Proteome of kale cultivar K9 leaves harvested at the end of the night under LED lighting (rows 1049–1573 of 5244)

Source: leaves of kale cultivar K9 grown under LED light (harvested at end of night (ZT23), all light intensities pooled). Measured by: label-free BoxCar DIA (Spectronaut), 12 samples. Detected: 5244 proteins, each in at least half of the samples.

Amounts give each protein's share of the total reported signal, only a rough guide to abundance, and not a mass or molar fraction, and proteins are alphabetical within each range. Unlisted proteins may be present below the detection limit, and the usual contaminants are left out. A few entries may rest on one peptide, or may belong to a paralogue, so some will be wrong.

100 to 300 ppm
14_3_3 domain-containing protein (A0A0D2ZSK7); Uncharacterized protein (A0A0D2ZT35); Glyoxylate/succinic semialdehyde reductase 1 (A0A0D2ZUH9); AA_TRNA_LIGASE_II_ALA domain-containing protein (A0A0D2ZWB7); Non-specific lipid-transfer protein (A0A0D2ZX73); non-specific serine/threonine protein kinase (A0A0D3A0T2); Uncharacterized protein (A0A0D3A3E1); Profilin (A0A0D3A3H9); Derlin (A0A0D3A3I2); Non-specific serine/threonine protein kinase (A0A0D3A465); FAD-binding PCMH-type domain-containing protein (A0A0D3A4N1); Reticulon-like protein (A0A0D3A5N1); Uncharacterized protein (A0A0D3A5R9); PNP_UDP_1 domain-containing protein (A0A0D3A5Y2); Arginyl-tRNA synthetase (A0A0D3A6K4); DUF1517 domain-containing protein (A0A0D3A713); Uncharacterized protein (A0A0D3A7E4); ATP-dependent Clp protease proteolytic subunit (A0A0D3A7F3); Dihydrolipoyl dehydrogenase (A0A0D3A7Q7); L-arabinokinase (A0A0D3A7R8); Glycosyltransferase (A0A0D3A7W7); Sinigrinase (A0A0D3ACP5); Small ribosomal subunit protein bS20c (A0A0D3ADH9); Pectinesterase (A0A0D3ADQ2).
Regulatory protein RecX (A0A0D3AE09); Carboxypeptidase (A0A0D3AER2); Ubiquitinyl hydrolase 1 (A0A0D3AHZ4); Translation factor GUF1 homolog, chloroplastic (A0A0D3AI84); PCI domain-containing protein (A0A0D3AIC7); Alpha-L-arabinofuranosidase B arabinose-binding domain-containing protein (A0A0D3AIR8); TOG domain-containing protein (A0A0D3AK08); Beta-glucosidase (A0A0D3AKA2); Ribosomal_S10 domain-containing protein (A0A0D3AMY0); Peptidylprolyl isomerase (A0A0D3AQF3); Prolyl endopeptidase (A0A0D3AQY5); CobW C-terminal domain-containing protein (A0A0D3ARW7); Urea-proton symporter DUR3 (A0A0D3AUA7); PHB domain-containing protein (A0A0D3AVQ4); Cytochrome P450 (A0A0D3AVW8); Beta-galactosidase (A0A0D3AYK9); ACT domain-containing protein ACR (A0A0D3AZR0); Peptidase M50 domain-containing protein (A0A0D3AZW3); UTP--glucose-1-phosphate uridylyltransferase (A0A0D3B1L8); 20 kDa chaperonin, chloroplastic (A0A0D3B249); NAD(P)H-quinone oxidoreductase subunit N, chloroplastic (A0A0D3B2V6); HATPase_c domain-containing protein (A0A0D3B399); BAH domain-containing protein (A0A0D3B3B5); Trans-cinnamate 4-monooxygenase (A0A0D3B488).
Glutathione transferase (A0A0D3B4A6); SOUL heme-binding family protein (A0A0D3B5I3); BTB domain-containing protein (A0A0D3B5K7); Chromatin structure-remodeling complex protein SYD (A0A0D3B5T4); PsbP domain-containing protein (A0A0D3B7J6); Uncharacterized protein (A0A0D3B7W6); Chlorophyll a-b binding protein, chloroplastic (A0A0D3B7Z5); Reticulon-like protein (A0A0D3B848); S12 (A0A0D3BAC7); ALA-interacting subunit (A0A0D3BAZ9); Glutathione reductase (A0A0D3BD02); Threonyl-tRNA synthetase (A0A0D3BDF2); Uncharacterized protein (A0A0D3BE82); Peptidase_M3 domain-containing protein (A0A0D3BEP9); RRM domain-containing protein (A0A0D3BEU6); Lipocln_cytosolic_FA-bd_dom domain-containing protein (A0A0D3BGF3); Ubiquitin thioesterase (A0A0D3BIJ7); Haloacid dehalogenase-like hydrolase domain-containing protein At4g39970 (A0A0D3BJM8); 40S ribosomal protein S3a (A0A0D3BLC5); Coatomer subunit beta (A0A0D3BLZ9); Ribosomal_L28e domain-containing protein (A0A0D3BMC7); Alanine--tRNA ligase (A0A0D3BME8); Photosystem I reaction center subunit V, chloroplastic (A0A0D3BNB1); Nop domain-containing protein (A0A0D3BNE4).
Amylomaltase (A0A0D3BNZ5); 60S ribosomal protein L38 (A0A0D3BPJ8); Guanosine nucleotide diphosphate dissociation inhibitor (A0A0D3BPP7); Uncharacterized protein (A0A0D3BQS9); Uncharacterized protein (A0A0D3BSH8); Protein disulfide-isomerase (A0A0D3BSM9); Glycosyltransferase (A0A0D3BSY5); H15 domain-containing protein (A0A0D3BTG6); 4-(cytidine-5'-diphospho)-2-C-methyl-D-erythritol kinase (A0A0D3BUK0); DUF953 domain-containing protein (A0A0D3BUT1); Eukaryotic translation initiation factor 3 subunit E (A0A0D3BXB1); Triosephosphate isomerase, cytosolic (A0A0D3BXR0); D-fructose-1,6-bisphosphate 1-phosphohydrolase (A0A0D3BY67); TYR_PHOSPHATASE_2 domain-containing protein (A0A0D3BYK3); Sacchrp_dh_NADP domain-containing protein (A0A0D3BZU0); Ferredoxin-thioredoxin reductase, catalytic chain (A0A0D3C008); Metal-dependent protein hydrolase (A0A0D3C0M9); Uncharacterized protein (A0A0D3C133); 5'-deoxynucleotidase (A0A0D3C1L2); Translocation and assembly module TamB C-terminal domain-containing protein (A0A0D3C239); Caleosin (A0A0D3C3W8); RRM domain-containing protein (A0A0D3C704); Nucleolar GTP-binding protein 1 (A0A0D3C7L5); Protein disulfide-isomerase (A0A0D3C7P2).
LIM zinc-binding domain-containing protein (A0A0D3C8Z5); glutathione transferase (A0A0D3C912); Uncharacterized protein (A0A0D3C9C6); Uncharacterized protein (A0A0D3CA16); Aspartate-semialdehyde dehydrogenase (A0A0D3CA95); CobW C-terminal domain-containing protein (A0A0D3CAK2); Tr-type G domain-containing protein (A0A0D3CB44); Ketose-bisphosphate aldolase class-II family protein (A0A0D3CB62); Plastocyanin (A0A0D3CBR0); Dipeptidylpeptidase IV N-terminal domain-containing protein (A0A0D3CC63); Phosphoglucomutase (alpha-D-glucose-1,6-bisphosphate-dependent) (A0A0D3CCM8); Glycosyltransferase (A0A0D3CCV6); Coatomer subunit epsilon (A0A0D3CEY8); 60S ribosomal protein L27 (A0A0D3CHA9); PKS_ER domain-containing protein (A0A0D3CIG1); phosphoethanolamine N-methyltransferase (A0A0D3CJ44); Uroporphyrinogen decarboxylase (A0A0D3CK19); UDP-glucose 4,6-dehydratase (A0A0D3CK48); Lysine--tRNA ligase (A0A0D3CKK7); 7,8-dihydroneopterin aldolase (A0A0D3CL30); Tyrosine specific protein phosphatases domain-containing protein (A0A0D3CLB4); Phosphoglycerate mutase (2,3-diphosphoglycerate-independent) (A0A0D3CLV2); Elongation factor P (A0A0D3CLW2); Glucan endo-1,3-beta-D-glucosidase (A0A0D3CM29).
Eukaryotic translation initiation factor 3 subunit M (A0A0D3CNA3); Sieve element occlusion N-terminal domain-containing protein (A0A0D3CNC5); Cysteine protease (A0A0D3CNU8); Sacchrp_dh_NADP domain-containing protein (A0A0D3CPR7); Jacalin-type lectin domain-containing protein (A0A0D3CQ47); Chalcone-flavonone isomerase family protein (A0A0D3CQQ5); Dynamin-type G domain-containing protein (A0A0D3CTE9); Fructose-bisphosphate aldolase (A0A0D3CTI0); Glucan endo-1,3-beta-D-glucosidase (A0A0D3CTZ0); U6 snRNA-associated Sm-like protein LSm3 (A0A0D3CWA6); SnoaL-like domain-containing protein (A0A0D3CXB1); ATP-dependent Clp protease proteolytic subunit (A0A0D3CYF4); Beta-ketoacyl-[acyl-carrier-protein] synthase I (A0A0D3D0S0); PsbP domain-containing protein (A0A0D3D1B1); Photosystem II 10 kDa polypeptide, chloroplastic (A0A0D3D1Q7); Dolichyl-diphosphooligosaccharide--protein glycosyltransferase 48 kDa subunit (A0A0D3D8E9); 33 kDa subunit of oxygen evolving system of photosystem II (A0A0D3D8G5); TPT domain-containing protein (A0A0D3D9E2); Type II protein arginine methyltransferase (A0A0D3DC46); Probable 6-phosphogluconolactonase (A0A0D3DD39); Exocyst subunit Exo70 family protein (A0A0D3DDH8); 40S ribosomal protein S19 (A0A0D3DDI5); HABP4_PAI-RBP1 domain-containing protein (A0A0D3DEL8); Mg-protoporphyrin IX chelatase (A0A0D3DEV3).
Ribosomal_L7Ae domain-containing protein (A0A0D3DFY6); 26S proteasome non-ATPase regulatory subunit 2 homolog (A0A0D3DGL6); Glutaredoxin domain-containing protein (A0A0D3DGN1); Cytochrome P450 97B3, chloroplastic (A0A0D3DLX5); rRNA 2'-O-methyltransferase fibrillarin (A0A0D3DMW9); Allene-oxide cyclase (A0A0D3DPH3); KOW domain-containing protein (A0A0D3DQ03); Plastid lipid-associated protein/fibrillin conserved domain-containing protein (A0A0D3DQ49); Bidirectional sugar transporter SWEET (A0A0D3DRG7); Phosphopyruvate hydratase (A0A0D3DSN0); Large ribosomal subunit protein bL17c (A0A0D3DSZ1); Methionyl-tRNA synthetase (A0A0D3DTB7); RRM domain-containing protein (A0A0D3DTR5); Nicotinate phosphoribosyltransferase (A0A0D3DVU6); Protein-synthesizing GTPase (A0A0D3DZ24); Prohibitin (A0A0D3DZ41); Plastoquinol--plastocyanin reductase (A0A0D3E092); ATP:AMP phosphotransferase (A0A0D3E211); 14_3_3 domain-containing protein (A0A0D3E2C2); Transmembrane 9 superfamily member (A0A0D3E3I4); Glutamine amidotransferase (A0A0D3E4K2); STI1 domain-containing protein (A0A0D3E4P7); Uncharacterized protein (A0A0D3E5T2); Trafficking protein particle complex subunit (A0A0D3E652).
3'(2'),5'-bisphosphate nucleotidase (A0A0D3E829); PAP_fibrillin domain-containing protein (A0A0D3E8B6); Eukaryotic translation initiation factor 3 subunit A (A0A0D3E9A4); NAD(P)H dehydrogenase (quinone) (A0A0D3EB11); Glycylpeptide N-tetradecanoyltransferase (A0A0D3EBY9); Xylose isomerase (A0A0D3EC68); Fatty acid hydroxylase domain-containing protein (A0A0D3EC84); Glucan endo-1,3-beta-D-glucosidase (A0A0D3ECA8); NEDD8-activating enzyme E1 catalytic subunit (A0A0D3EE41); Uncharacterized protein (A0A0D3EE49); Valyl-tRNA synthetase (A0A0D3EEY7); PCI domain-containing protein (A0A0D3EFK5); Uncharacterized protein (A0A0D3EH12); Ribos_L4_asso_C domain-containing protein (A0A0D3EI90); Glutamyl-tRNA(Gln) amidotransferase subunit B, chloroplastic/mitochondrial (GATB).

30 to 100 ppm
DUF1985 domain-containing protein (A0A0D2ZQB3); Phenylalanine ammonia-lyase (A0A0D2ZQN7); Cysteine-rich receptor-like protein kinase 2 (A0A0D2ZRV1); Aspartate aminotransferase (A0A0D2ZS68); NAD(P)H-hydrate epimerase (A0A0D2ZSE1); T-complex protein 1 subunit zeta (A0A0D2ZTX2); Insulin-degrading enzyme-like 1, peroxisomal (A0A0D2ZUC0); Large ribosomal subunit protein bL33c (A0A0D3A018); non-specific serine/threonine protein kinase (A0A0D3A1S9); Iso_dh domain-containing protein (A0A0D3A1T5); SH3 domain-containing protein (A0A0D3A1Y3); Protein TIC 22, chloroplastic (A0A0D3A296); Uncharacterized protein (A0A0D3A3U0); Adenylosuccinate lyase (A0A0D3A438); Uncharacterized protein (A0A0D3A4F3); Tripeptidyl-peptidase II (A0A0D3A4N3); PGR5-like protein 1A, chloroplastic (A0A0D3A5B7); Glutamate--cysteine ligase (A0A0D3A5F0); Protein kinase domain-containing protein (A0A0D3A5U4); ADPRibase-Mn (A0A0D3A619); Mg-por_mtran_C domain-containing protein (A0A0D3A658); Superoxide dismutase (A0A0D3A662); RRM domain-containing protein (A0A0D3A6T1); Molybdate-anion transporter (A0A0D3A731).
DUF4283 domain-containing protein (A0A0D3A891); Peptidase_M24 domain-containing protein (A0A0D3A8A4); Peroxidase (A0A0D3A9D2); Calreticulin (A0A0D3A9V8); Glutamyl-tRNA reductase (A0A0D3AA31); Dynamin GTPase (A0A0D3AA55); (S)-2-hydroxy-acid oxidase (A0A0D3ADP2); Ribosomal_S10 domain-containing protein (A0A0D3AE24); Ubiquitinyl hydrolase 1 (A0A0D3AEE0); T-complex protein 1 subunit eta (A0A0D3AEE3); Uncharacterized protein (A0A0D3AEE8); DNA damage-binding protein 1 (A0A0D3AEH8); GLOBIN domain-containing protein (A0A0D3AEP8); Adenosine kinase (A0A0D3AEU3); Protein TRIGALACTOSYLDIACYLGLYCEROL 4, chloroplastic (A0A0D3AF83); Tryptophanyl-tRNA synthetase (A0A0D3AFM3); Thioredoxin domain-containing protein (A0A0D3AFZ3); FHA domain-containing protein (A0A0D3AG14); Aquaporin (A0A0D3AGF0); Actin 7 (A0A0D3AIC2); Hydrolase_4 domain-containing protein (A0A0D3AJB1); Lipoyl-binding domain-containing protein (A0A0D3AJC2); Glutamine synthetase (A0A0D3AJD2); phosphoglucomutase (alpha-D-glucose-1,6-bisphosphate-dependent) (A0A0D3AJJ5).
mRNA cap-binding protein (A0A0D3AJP5); Germin-like protein (A0A0D3AK68); Uncharacterized protein (A0A0D3AKE2); 2-carboxy-D-arabinitol-1-phosphatase (A0A0D3AKI6); Pyruvate kinase (A0A0D3AMM2); Protein EXORDIUM-like 3 (A0A0D3AMX6); Midasin (A0A0D3ANI9); Caleosin (A0A0D3APP7); CRAL-TRIO domain-containing protein (A0A0D3AQ01); RRM domain-containing protein (A0A0D3AQ16); Ribosomal_L6e_N domain-containing protein (A0A0D3AQF2); Sulfotransferase (A0A0D3AQF5); 60S ribosomal protein L35a (A0A0D3AQH2); UBC core domain-containing protein (A0A0D3ARJ5); TOG domain-containing protein (A0A0D3AS15); Amine oxidase (A0A0D3ASV4); Eukaryotic translation initiation factor 3 subunit A (A0A0D3AT16); PUA domain-containing protein (A0A0D3AT24); Microsomal prostaglandin E synthase 2 (A0A0D3ATL6); TPT domain-containing protein (A0A0D3AUH7); ABC transporter domain-containing protein (A0A0D3AV57); ENTH domain-containing protein (A0A0D3AV92); Isoleucyl-tRNA synthetase (A0A0D3AX03); Signal peptidase complex subunit 3 (A0A0D3AX90).
MATH domain-containing protein (A0A0D3AXH4); Glutamyl-tRNA synthetase (A0A0D3AXJ1); ABC transporter domain-containing protein (A0A0D3AYR4); Succinate dehydrogenase [ubiquinone] flavoprotein subunit, mitochondrial (A0A0D3AYU8); Ribos_L4_asso_C domain-containing protein (A0A0D3AZH4); Cell division cycle protein 48 homolog (A0A0D3AZJ4); Peptidase A1 domain-containing protein (A0A0D3B032); Pyruvate kinase (A0A0D3B0C0); 40S ribosomal protein S6 (A0A0D3B0G9); Very-long-chain (3R)-3-hydroxyacyl-CoA dehydratase (A0A0D3B0H9); alpha-glucosidase (A0A0D3B0N8); CN hydrolase domain-containing protein (A0A0D3B0R0); Exocyst complex component Sec10 (A0A0D3B0U2); Uncharacterized protein (A0A0D3B294); RuBisCO large subunit-binding protein subunit beta, chloroplastic (A0A0D3B358); Superoxide dismutase (A0A0D3B410); Glutathione transferase (A0A0D3B4A5); Annexin (A0A0D3B5Q1); Eukaryotic translation initiation factor 3 subunit F (A0A0D3B5Y5); Aconitase_C domain-containing protein (A0A0D3B6G1); CP12 domain-containing protein (A0A0D3B743); 3-hydroxy-3-methylglutarate-CoA lyase (A0A0D3B7F5); peptidylprolyl isomerase (A0A0D3B7P1); CS domain-containing protein (A0A0D3B8T5).
60S acidic ribosomal protein P1 (A0A0D3B910); Mitogen-activated protein kinase (A0A0D3B942); Sieve element occlusion N-terminal domain-containing protein (A0A0D3B985); Ubiquitin receptor RAD23 (A0A0D3B9F2); Isopentenyl-diphosphate Delta-isomerase (A0A0D3B9G7); PI-PLC Y-box domain-containing protein (A0A0D3BA96); Uncharacterized protein (A0A0D3BAP0); Eukaryotic translation initiation factor 3 subunit G (A0A0D3BAQ4); NADH dehydrogenase [ubiquinone] 1 alpha subcomplex subunit 6 (A0A0D3BAX2); Lactamase_B domain-containing protein (A0A0D3BB62); Beta-amylase (A0A0D3BD09); Indole-3-glycerol-phosphate synthase (A0A0D3BDB6); Proline iminopeptidase (A0A0D3BDN3); SCP domain-containing protein (A0A0D3BDN8); AAA domain-containing protein (A0A0D3BEG7); NADH dehydrogenase [ubiquinone] iron-sulfur protein 4, mitochondrial (A0A0D3BEL0); Histidinol dehydrogenase, chloroplastic (A0A0D3BFA9); RCC1-like domain-containing protein (A0A0D3BFB2); Tubulin beta chain (A0A0D3BFN8); FAS1 domain-containing protein (A0A0D3BG61); Eukaryotic translation initiation factor 5A (A0A0D3BHZ5); RRM domain-containing protein (A0A0D3BJE9); WD_REPEATS_REGION domain-containing protein (A0A0D3BJH5); UBC core domain-containing protein (A0A0D3BJY3).
RRM domain-containing protein (A0A0D3BK72); J domain-containing protein (A0A0D3BKN6); Tubulin beta chain (A0A0D3BKN7); TPR_REGION domain-containing protein (A0A0D3BL07); Threonine synthase (A0A0D3BMA5); Acid phosphatase (A0A0D3BMD0); RRM domain-containing protein (A0A0D3BMR1); Peptidase_S9 domain-containing protein (A0A0D3BND8); CAAD domain-containing protein (A0A0D3BNQ3); S-formylglutathione hydrolase (A0A0D3BP47); Thioredoxin reductase (A0A0D3BP54); HP domain-containing protein (A0A0D3BP63); Ras-related protein RABH1b (A0A0D3BPW1); Peptidyl-prolyl cis-trans isomerase (A0A0D3BQT0); 30S ribosomal protein S31, chloroplastic (A0A0D3BQZ8); Glycine cleavage system H protein (A0A0D3BRY1); FAD-binding PCMH-type domain-containing protein (A0A0D3BS08); Transcription factor Pur-alpha 1 (A0A0D3BSV2); [Acyl-carrier-protein] S-malonyltransferase (A0A0D3BTL0); Osmotin-like protein (A0A0D3BU13); Uncharacterized protein (A0A0D3BUQ9); Thioredoxin domain-containing protein (A0A0D3BVL7); Carbohydrate kinase PfkB domain-containing protein (A0A0D3BWV3); ATP synthase subunit d, mitochondrial (A0A0D3BYJ6).
AMP-binding domain-containing protein (A0A0D3BYS9); ER membrane protein complex subunit 10 (A0A0D3BZA6); NADH dehydrogenase [ubiquinone] iron-sulfur protein 1, mitochondrial (A0A0D3BZF8); S10_plectin domain-containing protein (A0A0D3C0G9); VDE lipocalin domain-containing protein (A0A0D3C124); Protein-serine/threonine phosphatase (A0A0D3C1Z6); 3-oxoacyl-[acyl-carrier-protein] reductase (A0A0D3C2U7); 40S ribosomal protein S12 (A0A0D3C3L1); Plug_translocon domain-containing protein (A0A0D3C426); Phosphatidylinositol N-acetylglucosaminyltransferase (A0A0D3C486); FAD_binding_3 domain-containing protein (A0A0D3C4D6); LEA_2 domain-containing protein (A0A0D3C4G7); DUF7148 domain-containing protein (A0A0D3C4I3); Uncharacterized protein (A0A0D3C4J2); Ethanolamine-phosphate cytidylyltransferase (A0A0D3C507); Uncharacterized protein (A0A0D3C6A0); WHy domain-containing protein (A0A0D3C6J3); Peptidase_S9 domain-containing protein (A0A0D3C6P9); Aquaporin (A0A0D3C6T1); Pentacotripeptide-repeat region of PRORP domain-containing protein (A0A0D3C6W5); Prohibitin (A0A0D3C7E7); Coenzyme F420 hydrogenase/dehydrogenase beta subunit C-terminal domain-containing protein (A0A0D3C7K6); Str_synth domain-containing protein (A0A0D3C8I4); J domain-containing protein (A0A0D3C8J6).
Uncharacterized protein (A0A0D3C8T8); Protein NLRC3 (A0A0D3C933); S1 motif domain-containing protein (A0A0D3C9J9); Fumarylacetoacetase (A0A0D3C9R4); Pinin_SDK_memA domain-containing protein (A0A0D3CAE7); Uncharacterized protein (A0A0D3CAP0); Inosine-5'-monophosphate dehydrogenase (A0A0D3CAQ9); Sulfurtransferase (A0A0D3CAS2); Glyoxylate/succinic semialdehyde reductase 2, chloroplastic (A0A0D3CB32); PPR_long domain-containing protein (A0A0D3CBJ8); Plastid transcriptionally active 6 (A0A0D3CC55); DNA-(apurinic or apyrimidinic site) lyase (A0A0D3CC68); TPR_REGION domain-containing protein (A0A0D3CCH5); AP-1 complex subunit gamma (A0A0D3CCU1); T-complex protein 1 subunit epsilon (A0A0D3CDD4); Plastidal glycolate/glycerate translocator 1, chloroplastic (A0A0D3CDK8); Uncharacterized protein (A0A0D3CDY4); Mitochondrial import receptor subunit TOM20 (A0A0D3CE06); Protein ABCI7, chloroplastic (A0A0D3CGN6); Phosphoribulokinase (A0A0D3CGU8); MATH domain-containing protein (A0A0D3CI20); Glutamine synthetase (A0A0D3CJ64); MAR-binding filament-like protein 1-1 (A0A0D3CJR1); PIFI-like Ig-like domain-containing protein (A0A0D3CJR9).
Peptidylprolyl isomerase (A0A0D3CJV9); WD_REPEATS_REGION domain-containing protein (A0A0D3CKM7); Peptidylprolyl isomerase (A0A0D3CLJ1); Rhodanese domain-containing protein (A0A0D3CLT2); Nitrile-specifier protein 5 (A0A0D3CLY9); Trafficking protein particle complex subunit 6B (A0A0D3CMP9); 40S ribosomal protein S3a (A0A0D3CMR4); Enoyl reductase (ER) domain-containing protein (A0A0D3CN47); Uncharacterized protein (A0A0D3CND9); Alpha-dioxygenase 1 (A0A0D3CNE3); Uncharacterized protein (A0A0D3CNF6); mitochondrial processing peptidase (A0A0D3CNH6); Aminoacylase (A0A0D3CNP2); SERPIN domain-containing protein (A0A0D3CNY8); 3-hydroxyisobutyrate dehydrogenase-like 1, mitochondrial (A0A0D3CP07); Indole-3-glycerol-phosphate synthase (A0A0D3CP34); AA_TRNA_LIGASE_II_ALA domain-containing protein (A0A0D3CPP3); Thioredoxin domain-containing protein (A0A0D3CPQ2); Hydrolase_4 domain-containing protein (A0A0D3CQH2); Sinigrinase (A0A0D3CRC8); Dihydrolipoamide acetyltransferase component of pyruvate dehydrogenase complex (A0A0D3CRS4); RuBisCO large subunit-binding protein subunit beta, chloroplastic (A0A0D3CSF1); 5-oxoprolinase (A0A0D3CSU3); Pollen Ole e 1 allergen and extensin family protein (A0A0D3CT68).
Magnesium-protoporphyrin IX monomethyl ester (oxidative) cyclase (A0A0D3CU75); C2 domain-containing protein (A0A0D3CUF4); PCI domain-containing protein (A0A0D3CV30); snRNP core protein D2 (A0A0D3CVE9); Uncharacterized protein (A0A0D3CVM2); Factor of DNA methylation 1-5/IDN2 domain-containing protein (A0A0D3CVQ2); Sodium/hydrogen exchanger (A0A0D3CVS5); 14_3_3 domain-containing protein (A0A0D3CW05); Aminotran_1_2 domain-containing protein (A0A0D3CW45); Formylglycinamide ribonucleotide amidotransferase (A0A0D3CWP9); Ribosomal protein L6 N-terminal domain-containing protein (A0A0D3CWR7); Glycerophosphodiester phosphodiesterase (A0A0D3CY53); 1,4-alpha-D-glucan glucanohydrolase (A0A0D3CZE5); Pyruvate dehydrogenase E1 component subunit alpha (A0A0D3CZH6); F-actin-capping protein subunit beta (A0A0D3CZX9); Smr domain-containing protein (A0A0D3D0Q7); Small nuclear ribonucleoprotein Sm D3 (A0A0D3D138); Dolichyl-diphosphooligosaccharide--protein glycosyltransferase subunit 1 (A0A0D3D148); Protein VTE6, chloroplastic (A0A0D3D1M1); ADP,ATP carrier protein (A0A0D3D223); tyrosine--tRNA ligase (A0A0D3D695); NTF2 domain-containing protein (A0A0D3D6H4); 3-oxoacyl-[acyl-carrier-protein] reductase (A0A0D3D6I8); Haloacid dehalogenase-like hydrolase domain-containing protein (A0A0D3D944).
Tudor domain-containing protein (A0A0D3D9X5); Bet_v_1 domain-containing protein (A0A0D3DA35); Transmembrane 9 superfamily member (A0A0D3DAA5); Dihydrolipoamide acetyltransferase component of pyruvate dehydrogenase complex (A0A0D3DAW5); RGS domain-containing protein (A0A0D3DAX9); Alpha-mannosidase (A0A0D3DB29); DUF3598 domain-containing protein (A0A0D3DBH9); SOUL heme-binding family protein (A0A0D3DBN0); PDZ domain-containing protein (A0A0D3DBZ4); EF-hand domain-containing protein (A0A0D3DC99); Mitochondrial Rho GTPase (A0A0D3DCG5); CTLH domain-containing protein (A0A0D3DCI8); Threonyl-tRNA synthetase (A0A0D3DCJ6); Eukaryotic translation initiation factor 3 subunit L (A0A0D3DCS5); WD_REPEATS_REGION domain-containing protein (A0A0D3DD06); Protein PLASTID TRANSCRIPTIONALLY ACTIVE 7 (A0A0D3DD48); CbiA domain-containing protein (A0A0D3DD79); Uncharacterized protein (A0A0D3DE75); Uncharacterized protein (A0A0D3DEB6); ABC transporter E family member 2 (A0A0D3DF04); Ribophorin II (A0A0D3DF85); PGR5-like protein 1A, chloroplastic (A0A0D3DFI2); DUF538 family protein (A0A0D3DFT5); Proton pump-interactor 1 (A0A0D3DGE7).
Protein-serine/threonine phosphatase (A0A0D3DGG5); Fe-S cluster assembly factor HCF101, chloroplastic (A0A0D3DGN3); Cyclin delta-3 (A0A0D3DHL2); Serine carboxypeptidase S28 family protein (A0A0D3DHY5); ABC transporter domain-containing protein (A0A0D3DI93); Ribosomal protein L19 (A0A0D3DIK2); Photosystem II repair protein PSB27-H1, chloroplastic (A0A0D3DIP5); NADH dehydrogenase [ubiquinone] 1 alpha subcomplex subunit 13 (A0A0D3DIU9); PI-PLC X domain-containing protein (A0A0D3DJH4); Succinate dehydrogenase subunit 5, mitochondrial (A0A0D3DK02); Uncharacterized protein (A0A0D3DK23); Cysteine protease (A0A0D3DK37); Lipase_3 domain-containing protein (A0A0D3DK64); Asparagine--tRNA ligase (A0A0D3DMF1); PRISE-like Rossmann-fold domain-containing protein (A0A0D3DMN6); RRM domain-containing protein (A0A0D3DN33); Calreticulin (A0A0D3DNG2); 60S ribosomal protein L21 (A0A0D3DNR1); ATP-dependent Clp protease proteolytic subunit (A0A0D3DP70); Glyceraldehyde-3-phosphate dehydrogenase (A0A0D3DPI3); Glutathione S-transferase (A0A0D3DPY5); Tr-type G domain-containing protein (A0A0D3DPY8); Omega-hydroxypalmitate O-feruloyl transferase (A0A0D3DRG6); Oxalate--CoA ligase (A0A0D3DRI6).
Branched-chain-amino-acid aminotransferase (A0A0D3DRN5); Uncharacterized protein (A0A0D3DSH8); AIR synthase (A0A0D3DT77); Uncharacterized protein (A0A0D3DU84); tRNA-binding domain-containing protein (A0A0D3DUG6); ABC-type xenobiotic transporter (A0A0D3DV53); WPP domain-containing protein (A0A0D3DV97); Carboxypeptidase (A0A0D3DX80); CBM20 domain-containing protein (A0A0D3DYN1); Anaphase-promoting complex subunit 4 WD40 domain-containing protein (A0A0D3DZK0); RNA helicase (A0A0D3DZN6); CAAD domain-containing protein (A0A0D3DZR1); Ribosomal protein L19 (A0A0D3E003); RRM domain-containing protein (A0A0D3E073); Acetyl-CoA C-acetyltransferase (A0A0D3E0S7); Glutathione synthetase (A0A0D3E128); Protein TIC 20 (A0A0D3E1D6); NADH dehydrogenase [ubiquinone] iron-sulfur protein 4, mitochondrial (A0A0D3E2F2); Importin N-terminal domain-containing protein (A0A0D3E331); Threonine synthase (A0A0D3E3G6); Protein kinase domain-containing protein (A0A0D3E3W5); Reticulon-like protein (A0A0D3E423); RmlD_sub_bind domain-containing protein (A0A0D3E4M2); UBA domain-containing protein (A0A0D3E5I2).
Ubiquitin-like domain-containing protein (A0A0D3E5Z3); Uncharacterized protein (A0A0D3E627); SCP2 domain-containing protein (A0A0D3E648); ATP-synt_DE_N domain-containing protein (A0A0D3E725); Uncharacterized protein (A0A0D3E767); Vesicle-fusing ATPase (A0A0D3E851); Coatomer subunit zeta (A0A0D3E8J3); Photolyase/cryptochrome alpha/beta domain-containing protein (A0A0D3E8M6); RRM domain-containing protein (A0A0D3E8P5); HpcH_HpaI domain-containing protein (A0A0D3E910); Glycerophosphodiester phosphodiesterase (A0A0D3EBD1); Epimerase domain-containing protein (A0A0D3ECE9); ADF-H domain-containing protein (A0A0D3ECX7); Protein kinase domain-containing protein (A0A0D3ED25); 4-hydroxy-3-methylbut-2-en-1-yl diphosphate synthase (ferredoxin), chloroplastic (A0A0D3ED64); Uncharacterized protein (A0A0D3EDU0); POTRA domain-containing protein (A0A0D3EE05); Nudix hydrolase domain-containing protein (A0A0D3EE18); DUF3700 domain-containing protein (A0A0D3EE43); RanBP2-type domain-containing protein (A0A0D3EEN3); Uncharacterized protein (A0A0D3EFE4); Tr-type G domain-containing protein (A0A0D3EFR0); CBS domain-containing protein (A0A0D3EGC4); Uncharacterized protein (A0A0D3EGY8).
Thioredoxin domain-containing protein (A0A0D3EH97); FAD-binding PCMH-type domain-containing protein (A0A0D3EHA6); Glycosyltransferase (A0A0D3EHI7); Iron-sulfur cluster biosynthesis family protein (A0A0D3EI20); HSF_DOMAIN domain-containing protein (A0A0D3EI36); ATP-dependent 6-phosphofructokinase (PFK).